== Danio rerio nudc (Nuclear migration protein nudC) ==

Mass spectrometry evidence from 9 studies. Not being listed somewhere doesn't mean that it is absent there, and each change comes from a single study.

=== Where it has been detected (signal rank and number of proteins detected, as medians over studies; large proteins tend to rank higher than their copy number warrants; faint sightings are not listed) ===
  sperm [rank 370 of 4700 (1 study)]
  testis [rank 350 of 1100 (1 study)]
  PAC2 cells [rank 1400 of 6400 (1 study)]
  endothelial cells [rank 840 of 2000 (1 study)]
  larval trunk [rank 1700 of 5700 (1 study)]
  ventricle [rank 1700 of 5000 (1 study)]
  atrium [rank 1700 of 5300 (1 study)]
  larva [rank 1800 of 6000 (1 study)]
  liver [rank 1900 of 5200 (1 study)]
  eye [rank 1500 of 2700 (1 study)]

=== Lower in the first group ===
  day 28 (late stationary phase) vs day 4 (early exponential phase) [zebrafish PAC2 embryonic cell line cultured cells]: 1.5× (n=3)
  day 18 (early stationary phase) vs day 7 (mid-exponential phase) [zebrafish PAC2 embryonic cell line cultured cells]: 1.5× (n=3)